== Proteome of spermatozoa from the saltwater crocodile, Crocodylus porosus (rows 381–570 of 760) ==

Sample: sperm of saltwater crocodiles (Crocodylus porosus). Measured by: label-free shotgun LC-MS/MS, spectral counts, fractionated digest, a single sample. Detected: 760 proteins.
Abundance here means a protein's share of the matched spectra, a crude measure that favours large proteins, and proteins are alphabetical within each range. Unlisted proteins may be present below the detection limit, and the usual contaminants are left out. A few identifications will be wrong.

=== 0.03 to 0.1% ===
  44G24.1 Histone H2B.3 [A0A151LYH9] from Alligator mississippiensis
  A0A1D5NXW6
  A0A1D5PD44
  A0A1D5PK50
  AAES_100279 26S proteasome non-ATPase regulatory subunit 2 [A0A0Q3MB06] from Amazona aestiva
  AAES_101995 Tctex1 domain-containing protein 2 [A0A0Q3MAB4] from Amazona aestiva
  AAES_110300 40S ribosomal protein S6 [A0A0Q3R0B5] from Amazona aestiva
  AAES_136956 Myosin-9 [A0A0Q3T6Z4] from Amazona aestiva
  AAES_146353 DnaJ homolog subfamily A member 2 [A0A0Q3LXR9] from Amazona aestiva
  AAES_150355 Signal peptidase complex catalytic subunit SEC11 [A0A0Q3LXF6] from Amazona aestiva
  AAES_153715 Endophilin-B1 [A0A0Q3QPE0] from Amazona aestiva
  AAES_169347 26S proteasome regulatory subunit 7 [A0A0Q3LW91] from Amazona aestiva
  AAES_216801 GRB2-associated and regulator of MAPK protein-like protein [A0A0Q3PIS4] from Amazona aestiva
  AAES_26778 Proteasome subunit alpha type-1 [A0A0Q3X6B0] from Amazona aestiva
  AAES_29464 Acetyltransferase component of pyruvate dehydrogenase complex [A0A0Q3W5N1] from Amazona aestiva
  AAES_39143 Sorting nexin-3 [A0A0Q3UTZ4] from Amazona aestiva
  AAES_54894 Tyrosine-protein kinase [A0A0Q3Q6K1] from Amazona aestiva
  AAES_66237 Mitochondrial import inner membrane translocase subunit [A0A0Q3MJV3] from Amazona aestiva
  AAES_72618 small monomeric GTPase [A0A0Q3Q1Z6] from Amazona aestiva
  AAES_89437 Trifunctional enzyme subunit alpha, mitochondrial [A0A0Q3PXK5] from Amazona aestiva
  ABHD16A Phosphatidylserine lipase ABHD16A [A0A151NC84] from Alligator mississippiensis
  ACRBP Acrosin-binding protein [A0A151MCN8] from Alligator mississippiensis
  ACTR3 Actin-related protein 3 [A0A151M0S1] from Alligator mississippiensis
  ADAM29 Disintegrin and metalloproteinase domain-containing protein 29 preproprotein [A0A151MAY6] from Alligator mississippiensis
  ADAM32 Disintegrin and metalloproteinase domain-containing protein 32 [A0A151MW55] from Alligator mississippiensis
  ADGB-1 Androglobin isoform B [A0A151NLM9] from Alligator mississippiensis
  ADSL Adenylosuccinate lyase [A0A151NHH6] from Alligator mississippiensis
  AIMP2-1 Aminoacyl tRNA synthase complex-interacting multifunctional protein 2 [A0A151N1L2] from Alligator mississippiensis
  AMACR Alpha-methylacyl-CoA racemase [A0A151MWR1] from Alligator mississippiensis
  ANKAR Ankyrin and armadillo repeat-containing protein isoform A [A0A151NA56] from Alligator mississippiensis
  AP2A2 AP-2 complex subunit alpha [A0A151N0Y4] from Alligator mississippiensis
  APEH Acylamino-acid-releasing enzyme [A0A151MTI3] from Alligator mississippiensis
  ARCN1 Coatomer subunit delta [A0A151PFM8] from Alligator mississippiensis
  ARF2B ADP-ribosylation factor 2b [A0A151N960] from Alligator mississippiensis
  AS27_06192 V-type proton ATPase subunit E 1 [A0A087R1G1] from Aptenodytes forsteri
  AS27_10578 dipeptidase E [A0A087QGX5] from Aptenodytes forsteri
  AS27_13192 Deacetylase sirtuin-type domain-containing protein [A0A087QRD2] from Aptenodytes forsteri
  AS28_02041 60S ribosomal protein L4 [A0A093NZ58] from Pygoscelis adeliae
  ASNA1 ATPase ASNA1 [A0A151N647] from Alligator mississippiensis
  ATL3 Atlastin-3 [A0A151P4V4] from Alligator mississippiensis
  ATP6V1A H(+)-transporting two-sector ATPase [A0A151MRI5] from Alligator mississippiensis
  BAG5 BAG family molecular chaperone regulator 5 [A0A151P8K2] from Alligator mississippiensis
  BCS1L Mitochondrial chaperone BCS1 [A0A151NLH4] from Alligator mississippiensis
  CATIP Ciliogenesis-associated TTC17-interacting protein isoform B [A0A151MYW9] from Alligator mississippiensis
  CCDC173 Coiled-coil domain-containing protein 173 [A0A151M080] from Alligator mississippiensis
  CCDC180 Coiled-coil domain-containing protein 180 [A0A151MFQ1] from Alligator mississippiensis
  CEP72-1 Centrosomal protein of 72 kDa [A0A151PHJ8] from Alligator mississippiensis
  CETN3 Centrin-3 [A0A151PI22] from Alligator mississippiensis
  CFAP126 Protein Flattop [A0A151NKQ0] from Alligator mississippiensis
  CFAP65 Coiled-coil domain-containing protein 108 isoform B [A0A151MHU2] from Alligator mississippiensis
  CFAP69 Cilia- and flagella-associated protein 69 [A0A151MQE5] from Alligator mississippiensis
  CFAP70 Cilia- and flagella-associated protein 70 [A0A151N6K7] from Alligator mississippiensis
  COII Cytochrome c oxidase subunit 2 [Q335U0] from Crocodylus porosus
  CSE1L Exportin-2 [U3KEP5] from Ficedula albicollis
  CYB5B Outer mitochondrial membrane cytochrome b5 isoform A [A0A151NNS8] from Alligator mississippiensis
  CYB5R3 NADH-cytochrome b5 reductase [A0A151MPF2] from Alligator mississippiensis
  DARS Aspartate--tRNA ligase, cytoplasmic [A0A151M0Q4] from Alligator mississippiensis
  DCDC2C-1 Doublecortin domain-containing protein 2C isoform A [A0A151N849] from Alligator mississippiensis
  DDB1 DNA damage-binding protein 1 [A0A151NYZ5] from Alligator mississippiensis
  DDI2 DDI1-like protein 2 [A0A151MJH2] from Alligator mississippiensis
  DNAJB2 DnaJ-like protein subfamily B member 2 [A0A151NK92] from Alligator mississippiensis
  DNAJB8 DnaJ-like protein subfamily B member 8 [A0A151MJZ4] from Alligator mississippiensis
  ECHS1 Enoyl-CoA hydratase, mitochondrial [A0A151MST5] from Alligator mississippiensis
  EFCAB3-1 EF-hand calcium-binding domain-containing protein 3 isoform C [A0A151PBR5] from Alligator mississippiensis
  EFCAB8 WD repeat-containing protein on Y chromosome [A0A151MI79] from Alligator mississippiensis
  EIF3F Eukaryotic translation initiation factor 3 subunit F [A0A151MSU6] from Alligator mississippiensis
  EIPR1 EARP complex and GARP complex interacting protein 1 [U3J930] from Anas platyrhynchos
  ESD S-formylglutathione hydrolase [A0A151MHJ1] from Alligator mississippiensis
  F1NTT2
  FAM188A Ubiquitin carboxyl-terminal hydrolase MINDY [A0A151MPZ4] from Alligator mississippiensis
  FANK1 Fibronectin type 3 and ankyrin repeat domains protein 1 [A0A151P4F4] from Alligator mississippiensis
  G6PD Glucose-6-phosphate 1-dehydrogenase [A0A151MQ94] from Alligator mississippiensis
  GCAT 2-amino-3-ketobutyrate coenzyme A ligase, mitochondrial [A0A151NHX6] from Alligator mississippiensis
  GDPD4 Glycerophosphodiester phosphodiesterase domain-containing protein 4 [A0A151M3Y5] from Alligator mississippiensis
  GFM2 Ribosome-releasing factor 2, mitochondrial [A0A151PHM7] from Alligator mississippiensis
  GLIPR1 Glioma pathogenesis-related protein 1 [A0A151PFL4] from Alligator mississippiensis
  GLS glutaminase [A0A151NA96] from Alligator mississippiensis
  GORASP2 Golgi reassembly stacking protein 2 [G1NCQ4] from Meleagris gallopavo
  GOT1L1-1 aspartate transaminase [A0A151NBU9] from Alligator mississippiensis
  GPT2 Alanine aminotransferase 1 [A0A151NKR0] from Alligator mississippiensis
  HINT3 Adenosine 5'-monophosphoramidase HINT3 [A0A151M368] from Alligator mississippiensis
  HSPA4L Heat shock 70 kDa protein 4L [F1NC26] from Gallus gallus
  HUWE1 E3 ubiquitin-protein ligase HUWE1 [A0A151NPY6] from Alligator mississippiensis
  HYOU1 Hypoxia up-regulated protein 1 [A0A151MW68] from Alligator mississippiensis
  IARS2 Isoleucine--tRNA ligase, mitochondrial [A0A151P3R3] from Alligator mississippiensis
  ICE2 Annexin [A0A151MA32] from Alligator mississippiensis
  IMPDH Inosine-5'-monophosphate dehydrogenase [A0A151NFL7] from Alligator mississippiensis
  IQCG Dynein regulatory complex protein 9 [A0A151MZF7] from Alligator mississippiensis
  ISOC2 Isochorismatase domain-containing protein 2, mitochondrial [A0A151MG74] from Alligator mississippiensis
  LRRC51 Leucine-rich repeat-containing protein 51 [A0A151PJB7] from Alligator mississippiensis
  LRRC71 Leucine-rich repeat-containing protein 71 isoform B [A0A151PE49] from Alligator mississippiensis
  LRRD1 Leucine-rich repeat and death domain-containing protein 1 [A0A151MQF5] from Alligator mississippiensis
  MROH1 Maestro heat-like repeat-containing protein family member 1 isoform C [A0A151NWG8] from Alligator mississippiensis
  MYL12A Myosin regulatory light chain 2, smooth muscle minor isoform [A0A151NEL7] from Alligator mississippiensis
  N301_00746 Dolichyl-diphosphooligosaccharide--protein glycosyltransferase 48 kDa subunit [A0A0A0AQ67] from Charadrius vociferus
  N303_12747 Hydroxysteroid dehydrogenase-like protein 2 [A0A091GHW1] from Cuculus canorus
  N307_08427 CCA tRNA nucleotidyltransferase 1, mitochondrial [A0A093I8A5] from Dryobates pubescens
  N308_10271 cAMP-dependent protein kinase [A0A093HF97] from Struthio camelus
  N309_05100 Cilia- and flagella-associated protein 52 [A0A099YQN6] from Tinamus guttatus
  N309_11672 Glutathione S-transferase [A0A099Z660] from Tinamus guttatus
  N312_04080 Cysteine desulfurase [A0A087VAD9] from Balearica regulorum
  N322_13621 MICOS complex subunit MIC60 [A0A091LUU6] from Cariama cristata
  N326_05826 Phosphoglycerate kinase [A0A093KW83] from Eurypyga helias
  N333_07354 Heat shock cognate protein HSP 90-beta [A0A091RXG0] from Nestor notabilis
  NDUFA2 NADH dehydrogenase [ubiquinone] 1 alpha subcomplex subunit 2 [A0A151NQN6] from Alligator mississippiensis
  NDUFV2 NADH dehydrogenase [ubiquinone] flavoprotein 2, mitochondrial [A0A151NEX0] from Alligator mississippiensis
  NME5 Nucleoside diphosphate kinase homolog 5 [A0A151M766] from Alligator mississippiensis
  NSUN4 5-cytosine rRNA methyltransferase NSUN4 [A0A151NGB6] from Alligator mississippiensis
  NUP188 Nucleoporin NUP188 [A0A151MFG1] from Alligator mississippiensis
  NUP210L Nuclear pore membrane glycoprotein 210-like isoform A [A0A151PIV0] from Alligator mississippiensis
  ODF3B Outer dense fiber protein 3B [A0A151PG14] from Alligator mississippiensis
  ODF3L1 Outer dense fiber protein 3-like protein 1 [A0A151M9U6] from Alligator mississippiensis
  OGA Protein O-GlcNAcase [H0ZI42] from Taeniopygia guttata
  PCMT1 Protein-L-isoaspartate(D-aspartate) O-methyltransferase [A0A151NLK4] from Alligator mississippiensis
  PDE10A Phosphodiesterase [A0A151M2F3] from Alligator mississippiensis
  PDIA6 Protein disulfide-isomerase A6 [A0A151N847] from Alligator mississippiensis
  PHLPP2 AP-1 complex subunit gamma-1 [A0A151M8R6] from Alligator mississippiensis
  PHTF1 Homeodomain transcription factor 1 isoform B [A0A151NHA5] from Alligator mississippiensis
  PLIN4 Perilipin [A0A151MCJ7] from Alligator mississippiensis
  PRDX6 Peroxiredoxin-6 [A0A151NSI2] from Alligator mississippiensis
  PSMC5 26S proteasome regulatory subunit 8 [G1MQN0] from Meleagris gallopavo
  PSMD1 26S proteasome non-ATPase regulatory subunit 1 [A0A151MZH4] from Alligator mississippiensis
  PTGES3 Prostaglandin E synthase 3 [U3JCD6] from Ficedula albicollis
  QARS Glutamine--tRNA ligase [A0A151NFR0] from Alligator mississippiensis
  RAB37 small monomeric GTPase [A0A151N2U0] from Alligator mississippiensis
  RAB41 Ras-related protein Rab-41 isoform C [A0A151NNI7] from Alligator mississippiensis
  RAE1 Rae1 protein homolog [A0A151NZ83] from Alligator mississippiensis
  RARS Arginine--tRNA ligase, cytoplasmic [A0A151NQX7] from Alligator mississippiensis
  RCJMB04_7e11 Isocitrate dehydrogenase [NADP] [Q5ZL82] from Gallus gallus
  RGS22-1 Regulator of G-protein signaling 22 isoform A [A0A151MY83] from Alligator mississippiensis
  RIBC2 RIB43A-like with coiled-coils protein 2 [A0A151P6S8] from Alligator mississippiensis
  RMDN1 Regulator of microtubule dynamics protein 1 [A0A151PGS3] from Alligator mississippiensis
  RPL18 60S ribosomal protein L18 [A0A151MG73] from Alligator mississippiensis
  RPL5 60S ribosomal protein L5 [A0A151M519] from Alligator mississippiensis
  RPS18 Small ribosomal subunit protein uS13 [A0A151N7Y8] from Alligator mississippiensis
  RPS21 40S ribosomal protein S21 [A0A151NYP2] from Alligator mississippiensis
  RSPH14L Radial spoke head 14-like protein [A0A151N4A0] from Alligator mississippiensis
  RUVBL1 RuvB-like helicase [A0A151MJX9] from Alligator mississippiensis
  SGPL1 sphinganine-1-phosphate aldolase [A0A151NZX0] from Alligator mississippiensis
  SLC25A3-2 Solute carrier family 25 member 3 [A0A151M4E0] from Alligator mississippiensis
  SLC30A9 Proton-coupled zinc antiporter SLC30A9, mitochondrial [A0A151PB08] from Alligator mississippiensis
  SNX5 Sorting nexin [A0A151ND99] from Alligator mississippiensis
  SPAG16 Sperm-associated antigen 16 protein isoform B [A0A151NA53] from Alligator mississippiensis
  SPATA4 Spermatogenesis-associated protein 4 [A0A151PAN6] from Alligator mississippiensis
  ST6GALNAC6 Adenylate kinase isoenzyme 1 [A0A151MFC0] from Alligator mississippiensis
  STOM Erythrocyte band 7 integral membrane protein [A0A151MG14] from Alligator mississippiensis
  TBCB Tubulin-folding cofactor B [A0A151MLE3] from Alligator mississippiensis
  TCP11 T-complex 11-like protein [A0A151NYQ8] from Alligator mississippiensis
  TCTE1 T-complex-associated testis-expressed protein 1 [A0A151P2V9] from Alligator mississippiensis
  TFG Protein TFG [A0A151MDF7] from Alligator mississippiensis
  THEGL Testicular haploid expressed protein-like isoform B [A0A151MPP3] from Alligator mississippiensis
  TIMM50 Mitochondrial import inner membrane translocase subunit TIM50 [A0A151N2D5] from Alligator mississippiensis
  TSFM Elongation factor Ts, mitochondrial [A0A151M679] from Alligator mississippiensis
  TTC16 Tetratricopeptide repeat protein 16 [A0A151MFC6] from Alligator mississippiensis
  U3I174 Uncharacterized protein from Anas platyrhynchos
  U3JWB4
  UCHL1 Ubiquitin carboxyl-terminal hydrolase [A0A151PAC7] from Alligator mississippiensis
  UPP1 Uridine phosphorylase [A0A151P114] from Alligator mississippiensis
  VAMP8 Vesicle-associated membrane protein 8 [A0A151NU63] from Alligator mississippiensis
  VPRBP DDB1- and CUL4-associated factor 1 [A0A151MF15] from Alligator mississippiensis
  WDR66 Cilia- and flagella-associated protein 251 [A0A151NSZ7] from Alligator mississippiensis
  WRAP73 WD repeat-containing protein WRAP73 [A0A151N3Z4] from Alligator mississippiensis
  Y1Q_0000313 Uncharacterized protein [A0A151MCK9] from Alligator mississippiensis
  Y1Q_0001407 Cilia-and flagella-associated protein 161 [A0A151M9B1] from Alligator mississippiensis
  Y1Q_0002185 Cilia- and flagella-associated protein 299 [A0A151MPU8] from Alligator mississippiensis
  Y1Q_0003007 Sodium/potassium-transporting ATPase subunit alpha [A0A151MD19] from Alligator mississippiensis
  Y1Q_0003388 Neurofascin [A0A151MAU1] from Alligator mississippiensis
  Y1Q_0006001 EGF-like domain-containing protein [A0A151N3P1] from Alligator mississippiensis
  Y1Q_0007654 cyclin-dependent kinase [A0A151NVB5] from Alligator mississippiensis
  Y1Q_0007655 Transforming protein RhoA [A0A151NVU5] from Alligator mississippiensis
  Y1Q_0009929 Uncharacterized protein [A0A151MXB0] from Alligator mississippiensis
  Y1Q_0011833 Calmodulin-binding transcription activator 1 [A0A151LYM0] from Alligator mississippiensis
  Y1Q_0012955 Uncharacterized protein [A0A151MUF7] from Alligator mississippiensis
  Y1Q_0013495 Dynein heavy chain tail domain-containing protein [A0A151P3D0] from Alligator mississippiensis
  Y1Q_0013741 Ubiquitin carboxyl-terminal hydrolase 2 [A0A151NAH1] from Alligator mississippiensis
  Y1Q_0013835 T-complex protein 1 subunit theta [A0A151NFM3] from Alligator mississippiensis
  Y1Q_0014116 Uncharacterized protein [A0A151NW71] from Alligator mississippiensis
  Y1Q_0015450 Uncharacterized protein [A0A151NCY6] from Alligator mississippiensis
  Y1Q_0016801 peptidylprolyl isomerase [A0A151P705] from Alligator mississippiensis
  Y1Q_0017716 IF rod domain-containing protein [A0A151LYE3] from Alligator mississippiensis
  Y1Q_0018246 Uncharacterized protein [A0A151NMB8] from Alligator mississippiensis
  Y1Q_0020227 WD repeat and coiled-coil-containing protein [A0A151PIM4] from Alligator mississippiensis
  Y1Q_0020901 methylcrotonoyl-CoA carboxylase [A0A151NJA8] from Alligator mississippiensis
  Y1Q_0021040 AarF domain-containing protein kinase 1 [A0A151M5I0] from Alligator mississippiensis
  Y1Q_0021549 Phospholipid-transporting ATPase [A0A151PA64] from Alligator mississippiensis
  Y1Q_0021670 Cilia-and flagella-associated protein 96 [A0A151PAP0] from Alligator mississippiensis
  Y1Q_0023132 Calponin-homology (CH) domain-containing protein [A0A151MZ83] from Alligator mississippiensis
  Y1Q_0023548 Sperm-associated antigen 17-like [A0A151MWH2] from Alligator mississippiensis
  Y956_04251 Citrate synthase [A0A091V4K8] from Nipponia nippon
  ZC2HC1B Zinc finger C2HC domain-containing protein 1B [A0A151NLZ0] from Alligator mississippiensis